# HNRNPF (Heterogeneous nuclear ribonucleoprotein F) in Homo sapiens (entries 1 to 246 of 1234)

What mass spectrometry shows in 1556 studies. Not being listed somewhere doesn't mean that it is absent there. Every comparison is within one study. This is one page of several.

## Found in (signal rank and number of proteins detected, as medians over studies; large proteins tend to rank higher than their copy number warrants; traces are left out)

HEK293T cells (Homo sapiens with Severe acute respiratory syndrome coronavirus 2)	no. 46 of 5200 (1 study)
OE33 cells	no. 56 of 4600 (2 studies, 22 to 90)
HMy2.C1R cells	no. 80 of 7700 (1 study)
RCC4 cells	no. 76 of 6300 (1 study)
NBL-S cells	no. 71 of 3900 (1 study)
IMR-90 cells	no. 99 of 7500 (1 study)
T-ALL cells	no. 85 of 4800 (2 studies, 72 to 98)
KYSE-270 cells	no. 120 of 8300 (1 study)
brain organoids (Homo sapiens with Oropouche virus)	no. 97 of 5200 (1 study)
NLF cells	no. 89 of 3600 (1 study)
HGEK-16 gingival keratinocytes (Homo sapiens with Aggregatibacter aphrophilus with Aggregatibacter actinomycetemcomitans)	no. 88 of 3300 (1 study)
HGEK-16 gingival keratinocytes (Homo sapiens with Aggregatibacter actinomycetemcomitans)	no. 91 of 3300 (1 study)
JeKo-1 cells	no. 120 of 5500 (1 study)
QH cells	no. 98 of 3500 (1 study)
SK-BR-3 cells	no. 120 of 5600 (3 studies, 110 to 640)
colon cancer cells	no. 130 of 6100 (1 study)
HGEK-16 gingival keratinocytes (Homo sapiens with Aggregatibacter aphrophilus)	no. 98 of 3300 (1 study)
NALM-6 cells	no. 160 of 8100 (1 study)
acute myeloid leukemia cells	no. 110 of 4300 (1 study)
HGEK-16 gingival keratinocytes	no. 97 of 3100 (1 study)
CD34+ bone marrow cells	no. 110 of 4100 (1 study)
SW620 cells	no. 120 of 5000 (6 studies, 57 to 350)
induced regulatory T cells	no. 100 of 3500 (1 study)
ventricular zone	no. 90 of 2600 (1 study)
HMC3 cells	no. 160 of 8100 (2 studies, 150 to 170)
PeTa cells	no. 110 of 3700 (1 study)
chronic lymphocytic leukemia cells	no. 110 of 3800 (3 studies, 100 to 250)
Flp-In 293 cells	no. 170 of 7700 (1 study)
trophectoderm-like cells	no. 190 of 8600 (1 study)
mammary epithelial and breast cancer cell lines	no. 130 of 4300 (1 study)
HK-2 cells	no. 140 of 4600 (2 studies, 76 to 200)
ALL-SIL cells	no. 120 of 3300 (1 study)
pericytes (Homo sapiens with Severe acute respiratory syndrome coronavirus 2)	no. 160 of 6500 (1 study)
COR-L24 cells	no. 190 of 8500 (1 study)
A431/CCKBR cells	no. 120 of 3500 (1 study)
TEX cells	no. 170 of 6800 (1 study)
SU.86.86 cells	no. 180 of 7900 (1 study)
MNT-1 cells	no. 160 of 5800 (2 studies, 91 to 220)
HSB-2 cells	no. 120 of 3300 (1 study)
KARPAS-45 cells	no. 120 of 3400 (1 study)
naive pluripotent stem cells	no. 140 of 4300 (1 study)
KM12SM cells	no. 170 of 6700 (1 study)
CD4+ CAR-T cells	no. 150 of 5100 (1 study)
KBM-7 cells	no. 180 of 7500 (1 study)
thymus	no. 120 of 3100 (1 study)
ERα-CALUX cells	no. 150 of 4700 (1 study)
activated CD4+ T cells	no. 130 of 3400 (1 study)
EBC-1 cells	no. 150 of 5000 (2 studies, 32 to 280)
frontal lobe	no. 120 of 3000 (1 study)
embryo	no. 78 of 1200 (1 study)
MOLT-16 cells	no. 130 of 3400 (1 study)
colorectal cancer organoids	no. 150 of 4600 (4 studies, 120 to 290)
OE19 cells	no. 130 of 3200 (1 study)
CCRF-CEM cells	no. 140 of 3600 (1 study)
T-REx-293 cells	no. 200 of 7100 (2 studies, 130 to 260)
LS180 cells	no. 240 of 11000 (1 study)
H1975 cells	no. 130 of 3000 (1 study)
peripheral blood leukemia cells	no. 180 of 5600 (3 studies, 150 to 200)
KM12C cells	no. 190 of 6800 (1 study)
MM.1S cells	no. 180 of 5600 (8 studies, middle half 110 to 340)
pericytes (Homo sapiens with Human immunodeficiency virus 1 with Severe acute respiratory syndrome coronavirus 2)	no. 190 of 6500 (1 study)
LS1034 cells	no. 210 of 7900 (1 study)
HEK293 Flp-In cells	no. 220 of 8400 (1 study)
melanoma tumor	no. 130 of 2700 (1 study)
K562 cells	no. 190 of 5900 (24 studies, middle half 140 to 370)
head and neck squamous cell carcinoma tumor	no. 230 of 9200 (1 study)
HPB-ALL cells	no. 140 of 3200 (1 study)
SEM cells	no. 220 of 8100 (1 study)
Calu-3 cells	no. 210 of 7400 (2 studies, 140 to 290)
memory T cells	no. 180 of 5500 (1 study)
BeWo b30 cells	no. 160 of 4000 (1 study)
umbilical cord blood	no. 120 of 2200 (1 study)
peripheral blood AML blasts	no. 190 of 5500 (1 study)
induced hepatocytes	no. 190 of 5900 (1 study)
OVCAR-8 cells	no. 200 of 6000 (3 studies, 76 to 220)
LOUCY cells	no. 150 of 3600 (1 study)
Ewing sarcoma xenograft tumors (Homo sapiens with Mus musculus)	no. 190 of 5600 (1 study)
TT cells	no. 230 of 8100 (1 study)
CD8+ T cell clones	no. 140 of 2800 (1 study)
SW1463 cells	no. 240 of 8600 (1 study)
SK-MEL-239 cells	no. 190 of 4700 (1 study)
MUTZ-3 cells	no. 180 of 4200 (1 study)
HAP1 cells	no. 230 of 7000 (11 studies, middle half 200 to 280)
RC-K8 cells	no. 240 of 7800 (1 study)
OCI cells	no. 150 of 2900 (1 study)
BT-20 cells	no. 220 of 6000 (2 studies, 180 to 250)
PEER cells	no. 160 of 3400 (1 study)
EGI-1 cells	no. 210 of 5800 (1 study)
T47D cells	no. 180 of 4300 (8 studies, middle half 160 to 300)
CD8+ CAR-T cells	no. 220 of 6400 (1 study)
PL-21 cells	no. 220 of 5700 (1 study)
low-grade serous ovarian cancer cells	no. 160 of 3400 (1 study)
Calu-3 cells (Homo sapiens with Severe acute respiratory syndrome coronavirus 2)	no. 240 of 7400 (4 studies, 130 to 770)
MD55A3 cells	no. 250 of 7700 (1 study)
enteroids	no. 230 of 6300 (1 study)
SW48 cells	no. 170 of 3400 (1 study)
Caco-2 cells (Homo sapiens with Severe acute respiratory syndrome coronavirus 2)	no. 210 of 5100 (4 studies, 97 to 420)
HPAF-II cells	no. 180 of 3800 (2 studies, 150 to 210)
KG-1a cells	no. 230 of 6000 (1 study)
PLB-985 cells	no. 230 of 5900 (1 study)
ChiPS4 cells	no. 180 of 3900 (1 study)
OCI-AML2 cells	no. 220 of 5200 (2 studies, 190 to 240)
22Rv1 cells	no. 210 of 5100 (9 studies, middle half 180 to 260)
LS174T cells	no. 210 of 4700 (2 studies, 170 to 250)
Panc-1 cells	no. 220 of 5300 (9 studies, middle half 200 to 290)
WPMY-1 cells	no. 170 of 3100 (1 study)
hematopoietic stem cells	no. 180 of 3500 (1 study)
peripheral blood leukocytes	no. 190 of 4100 (1 study)
MOLT-4 cells	no. 230 of 5600 (2 studies, 160 to 290)
RKO cells	no. 220 of 5200 (9 studies, middle half 150 to 320)
lymphoma cell lines	no. 290 of 9100 (1 study)
SD-1 cells	no. 230 of 5700 (1 study)
143B cells	no. 210 of 4500 (1 study)
air-liquid interface bronchial epithelial cultures (Homo sapiens with Rhinovirus C)	no. 140 of 1900 (1 study)
KMS-34 cells	no. 220 of 4700 (1 study)
neural progenitor cells	no. 240 of 5700 (5 studies, 220 to 420)
CD3+ T cells	no. 180 of 3100 (1 study)
maternal-fetal contact region	no. 110 of 1200 (1 study)
naive T cells	no. 230 of 5400 (1 study)
BT40 cells	no. 220 of 4600 (1 study)
A549 cells (Homo sapiens with Human adenovirus C serotype 5)	no. 240 of 5600 (1 study)
SCC-25 cells	no. 190 of 3300 (1 study)
HCC1937 cells	no. 210 of 4100 (1 study)
SKM-1 cells	no. 260 of 6000 (1 study)
SK-MEL-2 cells	no. 270 of 6600 (1 study)
BxPC-3 cells	no. 190 of 3300 (3 studies, 160 to 190)
KG-1 cells	no. 260 of 6000 (1 study)
OPM-2 cells	no. 300 of 8100 (1 study)
endometrium	no. 210 of 4000 (1 study)
AMO-1 cells	no. 210 of 3900 (2 studies, 100 to 320)
Kasumi-1 cells	no. 230 of 4500 (3 studies, 190 to 330)
U937 cells	no. 250 of 5400 (6 studies, 75 to 600)
prostate cancer organoids	no. 290 of 7100 (1 study)
ACHN cells	no. 200 of 3400 (1 study)
iPSC-derived endothelial cells	no. 290 of 6700 (1 study)
C-28/I2 cells	no. 220 of 3800 (1 study)
QBI-293 cells	no. 290 of 7000 (1 study)
HSC-6 cells	no. 200 of 3200 (1 study)
TIG-3 cells	no. 290 of 6700 (1 study)
PNT1A cells	no. 260 of 5300 (1 study)
DKFZ-BT66 cells	no. 260 of 5700 (1 study)
MM6 cells	no. 270 of 5900 (1 study)
CD4+ T cells	no. 250 of 5200 (4 studies, 100 to 440)
C-33 A cells	no. 130 of 1400 (1 study)
MV4-11 cells	no. 280 of 6300 (6 studies, 160 to 620)
HEK293 cells	no. 250 of 5100 (52 studies, middle half 200 to 360)
DU145 cells	no. 280 of 6200 (2 studies)
PC-3 and PC-3M cells	no. 180 of 2600 (1 study)
ME-1 cells	no. 270 of 5800 (1 study)
mammary xenograft tumor (Homo sapiens with Mus musculus)	no. 320 of 8100 (1 study)
SK-MEL-147 cells	no. 320 of 8000 (1 study)
AML cells	no. 270 of 5800 (4 studies, 220 to 670)
SW480 cells	no. 290 of 6500 (9 studies, middle half 240 to 510)
SIG-M5 cells	no. 270 of 5800 (1 study)
HPNE cells	no. 250 of 4900 (1 study)
induced pluripotent stem cells	no. 300 of 7000 (20 studies, middle half 220 to 370)
EOL-1 cells	no. 280 of 5900 (1 study)
Caco-2 cells	no. 240 of 4500 (7 studies, 110 to 1100)
BLM cells	no. 320 of 7700 (1 study)
H460 cells	no. 250 of 4800 (2 studies, 120 to 380)
imBMEP-A cells	no. 220 of 3500 (1 study)
SK-N-SH cells	no. 210 of 3300 (1 study)
SCC61 cells	no. 210 of 3300 (1 study)
A549 cells (Homo sapiens with Influenza A virus)	no. 310 of 7100 (4 studies, 190 to 440)
SUP-T1 cells	no. 190 of 2700 (2 studies, 190 to 200)
WM-266-4 cells	no. 180 of 2500 (1 study)
Ramos cells	no. 250 of 4500 (5 studies, 200 to 340)
Capan-2 cells	no. 180 of 2400 (3 studies, 120 to 200)
mature monocyte-derived dendritic cells (Homo sapiens with human herpesvirus 1)	no. 230 of 3800 (1 study)
HPDE cells	no. 190 of 2500 (1 study)
leukemic stem/progenitor cells	no. 330 of 7800 (1 study)
MDA-MB-435 cells	no. 170 of 2000 (1 study)
HT-29 cells	no. 320 of 7100 (6 studies, 120 to 700)
SET-2 cells	no. 290 of 5900 (1 study)
lung airway cells	no. 150 of 1500 (1 study)
HEK293A cells	no. 250 of 4400 (1 study)
gastric cancer cell lines	no. 330 of 7500 (1 study)
RS4;11 cells	no. 290 of 5800 (1 study)
MCF7 cells	no. 250 of 4100 (38 studies, middle half 200 to 370)
jejunal enteroids	no. 320 of 6700 (1 study)
DLD-1 cells	no. 240 of 3800 (9 studies, middle half 190 to 500)
A549-ACE2 cells (Homo sapiens with Severe acute respiratory syndrome coronavirus 2)	no. 290 of 5700 (3 studies, 240 to 910)
Caki-1 cells	no. 180 of 2200 (3 studies, 160 to 590)
Expi293F cells	no. 220 of 3400 (1 study)
pluripotent stem cells	no. 290 of 5600 (1 study)
mobilized peripheral blood CD34+ cells	no. 350 of 8300 (1 study)
LUHMES cells	no. 270 of 4700 (2 studies, 170 to 360)
MDA-MB-415 cells	no. 250 of 4000 (1 study)
MDA-MB-468 cells	no. 290 of 5600 (5 studies, 210 to 660)
NCI-H1975 cells	no. 290 of 5500 (2 studies, 230 to 350)
H1299 cells	no. 330 of 7300 (3 studies, 240 to 2400)
OCI-AML3 cells	no. 260 of 4300 (3 studies, 120 to 320)
Mono-Mac-6 cells	no. 300 of 6000 (1 study)
1411H cells	no. 180 of 2100 (1 study)
OCI-AML5 cells	no. 300 of 5900 (1 study)
RPTEC/TERT1 cells	no. 230 of 3300 (2 studies, 190 to 260)
iPSC-derived midbrain progenitor cells	no. 320 of 6700 (1 study)
VCaP cells	no. 320 of 6300 (2 studies, 290 to 340)
adipose-derived stem cells	no. 220 of 3100 (1 study)
SK-N-SH cells (Homo sapiens with West Nile virus)	no. 230 of 3200 (1 study)
Jurkat cells	no. 280 of 5000 (20 studies, middle half 150 to 360)
HT-1080 cells	no. 290 of 5000 (5 studies, 210 to 960)
embryonic stem cells	no. 340 of 7100 (6 studies, 110 to 710)
SK-N-SH cells (Homo sapiens with Japanese encephalitis virus)	no. 230 of 3200 (1 study)
lung microvascular endothelial cells	no. 280 of 4600 (1 study)
breast cell lines	no. 200 of 2300 (1 study)
MIA PaCa-2 cells	no. 290 of 5100 (13 studies, middle half 250 to 610)
N/TERT keratinocytes	no. 280 of 4700 (1 study)
SUIT-2 cells	no. 200 of 2300 (2 studies, 160 to 230)
DKFZ-BT40 cells	no. 310 of 5600 (1 study)
cultured breast cell line	no. 350 of 6900 (1 study)
LNCaP cells	no. 290 of 5000 (8 studies, middle half 190 to 450)
LP-1 cells	no. 380 of 8100 (1 study)
decidua	no. 180 of 1900 (1 study)
ML-2 cells	no. 320 of 5800 (1 study)
HL-60 cells	no. 310 of 5400 (5 studies, 120 to 370)
double-positive cells	no. 320 of 5800 (1 study)
SiHa cells	no. 160 of 1400 (1 study)
1321N1 cells	no. 440 of 11000 (1 study)
HEL92.1.7 cells	no. 330 of 5800 (1 study)
LM3 cells	no. 310 of 5300 (1 study)
HCT116 cells	no. 310 of 5100 (34 studies, middle half 210 to 390)
UT-7 cells	no. 330 of 5900 (1 study)
colon organoids	no. 250 of 3300 (3 studies, 180 to 780)
T cells	no. 270 of 3700 (7 studies, 97 to 670)
bone marrow mesenchymal progenitor cells	no. 260 of 3500 (1 study)
OECM-1 cells	no. 360 of 6700 (1 study)
HEK293T cells	no. 310 of 5100 (48 studies, middle half 250 to 520)
NCI-H660 cells	no. 430 of 9500 (1 study)
iPSC-derived cardiac cells	no. 360 of 6800 (1 study)
LN-18 cells	no. 210 of 2300 (1 study)
CFPAC-1 cells	no. 210 of 2200 (2 studies, 190 to 220)
Huh1 cells	no. 340 of 5900 (2 studies, 300 to 380)
PSN1 cells	no. 420 of 8900 (1 study)
SK-N-BE(2) cells (Homo sapiens with Human alphaherpesvirus 3)	no. 330 of 5600 (1 study)
NCI-H2030 cells	no. 330 of 5600 (2 studies, 270 to 400)
naive B cells	no. 260 of 3300 (2 studies, 200 to 320)
MelJuSo cells	no. 320 of 5000 (2 studies, 310 to 330)
SW1710 cells	no. 230 of 2500 (1 study)
LX-2 cells	no. 390 of 7300 (2 studies, 220 to 550)
A549-ACE2 cells (Homo sapiens with Severe acute respiratory syndrome-related coronavirus)	no. 340 of 5700 (1 study)
vertebral bone marrow	no. 130 of 760 (1 study)
cultured cancer cells	no. 420 of 8300 (1 study)
A549 cells (Homo sapiens with Influenza B virus)	no. 330 of 5300 (1 study)
CD34+ hematopoietic stem/progenitor cells	no. 380 of 7000 (1 study)
brainstem organoids	no. 250 of 3000 (1 study)